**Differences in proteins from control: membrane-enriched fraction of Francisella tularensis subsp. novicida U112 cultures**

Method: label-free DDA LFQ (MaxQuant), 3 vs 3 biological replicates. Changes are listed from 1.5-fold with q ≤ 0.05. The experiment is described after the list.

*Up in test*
gene name	protein name	fold change	consistent replicates
FTN_0151	ABC-type nitrate/sulfonate/bicarbonate transport system, ATPase component	47×	3/3
FTN_0878	Uncharacterized protein	4.5×	3/3
rpmC	Large ribosomal subunit protein uL29	3.6×	3/3
glgX	Pullulanase	3.1×	3/3
FTN_0045	Uncharacterized protein	2.4×	3/3
FTN_0046	Uncharacterized protein	2.4×	3/3
rpmF	Large ribosomal subunit protein bL32	2.3×	3/3
pal	Peptidoglycan-associated lipoprotein, OmpA family	2.3×	3/3
cphB	Cyanophycinase	2.2×	3/3
FTN_0322	VacJ like lipoprotein	2.2×	3/3
hemL	Glutamate-1-semialdehyde 2,1-aminomutase	2.2×	3/3
rpsP	Small ribosomal subunit protein bS16	2.2×	3/3
rpmH	Large ribosomal subunit protein bL34	2.1×	3/3
alr	Alanine racemase	2×	2/2
FTN_1160	VacJ like lipoprotein	2×	3/3
rpsU	30S ribosomal protein S21	2×	3/3
fopA	OmpA family protein	2×	3/3
FTN_0047	Uncharacterized protein	1.9×	3/3
murG	UDP-N-acetylglucosamine--N-acetylmuramyl-(pentapeptide) pyrophosphoryl-undecaprenol N-acetylglucosamine transferase	1.9×	3/3
FTN_0427	Uncharacterized protein	1.9×	3/3
ftsA	Cell division protein FtsA	1.8×	3/3
phnA	Phosphonoacetate hydrolase	1.8×	3/3
ftsZ	Cell division protein FtsZ	1.7×	3/3
tig	Trigger factor	1.7×	3/3
lepA	Elongation factor 4	1.7×	3/3
pilF	Type IV pili, pilus assembly protein	1.7×	3/3
FTN_0482	Uncharacterized protein	1.7×	3/3
hisS	Histidine--tRNA ligase	1.7×	3/3
bamA	Outer membrane protein assembly factor BamA	1.6×	3/3
FTN_0439	Uncharacterized protein	1.6×	3/3
FTN_0874	Iron-sulfur cluster carrier protein	1.6×	3/3
cyoA	Ubiquinol oxidase subunit 2	1.6×	3/3
FTN_0918	Uncharacterized protein	1.6×	3/3
galU	UTP--glucose-1-phosphate uridylyltransferase	1.6×	3/3
FTN_0921	Peptidyl-prolyl cis-trans isomerase	1.6×	3/3
FTN_1269	Uncharacterized protein	1.6×	3/3
FTN_0984	ABC transporter, ATP-binding protein	1.6×	3/3
rpmB	Large ribosomal subunit protein bL28	1.6×	3/3
FTN_0597	Protein-disulfide isomerase	1.6×	3/3
rpoD	RNA polymerase sigma factor RpoD	1.6×	3/3
FTN_1257	Uncharacterized protein	1.6×	3/3
infB	Translation initiation factor IF-2	1.6×	3/3
FTN_0850	Transcriptional regulator	1.5×	3/3
FTN_0388	Uncharacterized protein	1.5×	3/3
FTN_1408	Mg-dependent DNase	1.5×	3/3
FTN_1090	Uncharacterized protein	1.5×	3/3
mnmG	tRNA uridine 5-carboxymethylaminomethyl modification enzyme MnmG	1.5×	3/3
prfB	Peptide chain release factor 2	1.5×	3/3
FTN_1382	Uncharacterized protein	1.5×	3/3
FTN_1093	Uncharacterized protein	1.5×	3/3
FTN_0831	ATP-dependent RNA helicase	1.5×	3/3
pilQ	Type IV pili secretin component	1.5×	3/3
FTN_1276	Membrane fusion protein	1.5×	3/3
dnaB	Replicative DNA helicase	1.5×	3/3

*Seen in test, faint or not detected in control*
gene	description	replicates detected
FTN_0152	ABC-type anion transport system, duplicated permease component	3/3
hemN	Oxygen-independent coproporphyrinogen-III oxidase-like protein	3/3
FTN_0041	Uncharacterized protein	3/3

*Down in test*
gene	name	fold change	consistent replicates
FTN_0067	Uncharacterized protein	8.7×	3/3
FTN_0071	LPS fatty acid acyltransferase	5.4×	3/3
efp	Elongation factor P	4.9×	3/3
glgP	Alpha-1,4 glucan phosphorylase	3.2×	3/3
pdpC	Uncharacterized protein	3×	3/3
pepO	M13 family metallopeptidase	2.9×	3/3
FTN_0709	Uncharacterized protein	2.9×	3/3
FTN_1438	Bifunctional protein: 3-hydroxacyl-CoA dehydrogenase/acyl-CoA-binding protein	2.8×	2/2
lolA	Outer-membrane lipoprotein carrier protein	2.7×	3/3
FTN_1103	Bacterial lipoprotein FTN_1103	2.4×	3/3
serA	D-3-phosphoglycerate dehydrogenase	2.4×	3/3
FTN_0828	Uncharacterized protein	2.3×	3/3
FTN_1316	Type IV / VI secretion system DotU domain-containing protein	2.3×	3/3
FTN_0328	ATP-binding cassette (ABC) superfamily protein	2.3×	3/3
betT	Betaine/carnitine/choline transporter (BCCT) family protein	2.2×	3/3
secB2	Protein-export protein SecB 2	2.2×	2/2
FTN_1390	Zn-dependent hydrolase	2.2×	3/3
FTN_0077	Uncharacterized protein	2.1×	3/3
wbtF	NAD dependent epimerase	2.1×	2/2
FTN_0282	Uncharacterized protein	2×	3/3
FTN_0092	Inorganic phosphate transporter (PiT) family protein	2×	2/2
pdxS	Pyridoxal 5'-phosphate synthase subunit PdxS	1.9×	3/3
nrdA	Ribonucleoside-diphosphate reductase	1.9×	3/3
FTN_0861	Aminotransferase class I/classII large domain-containing protein	1.9×	3/3
adk	Adenylate kinase	1.9×	3/3
carB	Carbamoyl-phosphate synthase large chain	1.8×	3/3
FTN_0342	Permease	1.8×	3/3
iglC	Intracellular growth locus protein C	1.8×	3/3
FTN_1444	Ornithine cyclodeaminase	1.8×	3/3
adhC	S-(hydroxymethyl)glutathione dehydrogenase	1.7×	3/3
corA	Divalent inorganic cation transporter	1.7×	3/3
FTN_1455	Uncharacterized protein	1.7×	3/3
pgk	Phosphoglycerate kinase	1.7×	3/3
katG	Catalase-peroxidase	1.7×	3/3
gatB	Aspartyl/glutamyl-tRNA(Asn/Gln) amidotransferase subunit B	1.7×	3/3
polA	DNA polymerase I	1.7×	3/3
FTN_1072	Beta-lactamase	1.7×	3/3
FTN_1146	Aminotransferase	1.7×	3/3
cyoE	Protoheme IX farnesyltransferase	1.7×	3/3
FTN_1748	Ferredoxin	1.7×	3/3
FTN_1750	Acyltransferase	1.7×	3/3
accB	Biotin carboxyl carrier protein of acetyl-CoA carboxylase	1.6×	3/3
oppC	Peptide/opine/nickel uptake transporter (PepT) family protein	1.6×	3/3
FTN_0267	Uncharacterized protein	1.6×	3/3
cspC	Cold shock protein, DNA-binding	1.6×	3/3
gcvPB	Probable glycine dehydrogenase (decarboxylating) subunit 2	1.6×	3/3
FTN_0223	Amino acid-polyamine-organocation (APC) superfamily protein	1.6×	3/3
fbaA	Fructose-1,6-bisphosphate aldolase	1.6×	3/3
FTN_0119	Uncharacterized protein	1.6×	3/3
gltA	Citrate synthase	1.6×	3/3
oppD	Peptide/opine/nickel uptake transporter (PepT) family protein	1.6×	3/3
groES	Co-chaperonin GroES	1.6×	3/3
FTN_1220	Sugar transferase involved in lipopolysaccharide synthesis	1.6×	3/3
FTN_0714	PKD/Chitinase domain-containing protein	1.6×	3/3
serS	Serine--tRNA ligase	1.6×	3/3
sohB	Peptidase family S49 protein	1.5×	3/3
FTN_0103	Uncharacterized protein	1.5×	3/3
FTN_0394	Heavy metal cation transport ATPase	1.5×	3/3
FTN_0638	Sulfate permease family protein	1.5×	3/3
msbA	Lipid A export ATP-binding/permease protein MsbA	1.5×	3/3

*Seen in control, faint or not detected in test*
symbol	name	replicates detected
ostA2	LPS-assembly protein LptD	3/3
FTN_0864	Uncharacterized protein	3/3

The two groups: lpxL null mutant vs wild type, both at 21 °C. LpxL is a late lipid A acyltransferase that adds a secondary acyl chain to the lipid A precursor. The mutant compared here carries a kanamycin-resistance transposon insertion in lpxL (FTN_0071) and has the expected altered lipid A. Mutant and wild-type U112 were grown at 21 °C, and membrane-enriched pellets were compared by label-free proteomics.

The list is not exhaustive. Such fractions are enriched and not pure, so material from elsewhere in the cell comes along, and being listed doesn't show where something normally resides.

The disrupted gene's product, FTN_0071, is reduced in the mutant. The transporter components FTN_0151 and FTN_0152 are strongly raised, and LptD, which inserts LPS into the outer membrane, was not detected in the mutant. Outer membrane lipoproteins such as Pal, FopA and the VacJ-like proteins are modestly higher; because the mutant comes from a transposon library, some differences may not be caused by loss of lpxL.